# Rhoptry protein (PF3D7_1229300), Plasmodium falciparum [Q8I5C6]

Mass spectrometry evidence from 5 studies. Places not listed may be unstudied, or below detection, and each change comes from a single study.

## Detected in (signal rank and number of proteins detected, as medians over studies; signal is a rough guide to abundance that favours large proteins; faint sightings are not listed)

gametocytes — rank 770 of 4300 (1 study)
cultured cells — rank 930 of 3800 (2 studies, 880 to 970)
stage V gametocytes — rank 1300 of 2300 (1 study)
asexual blood stage (Plasmodium falciparum with Homo sapiens) — rank 2300 of 5900 (1 study)

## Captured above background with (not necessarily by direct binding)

streptavidin pull-downs from Plasmodium falciparum PfPhIL1-BirA-GFP blood-stage parasites vs streptavidin pull-downs from Plasmodium falciparum 3D7 blood-stage parasites; PhIL1-BirA-GFP with biotin vs wild-type 3D7 with biotin: 17× (n=2)
streptavidin pull-downs from Plasmodium falciparum PfPhIL1-BirA-GFP blood-stage parasites, biotinylated peptide eluate vs streptavidin pull-downs from Plasmodium falciparum 3D7 blood-stage parasites, biotinylated peptide eluate; PhIL1-BirA-GFP with biotin vs wild-type 3D7 with biotin: 33× (n=2)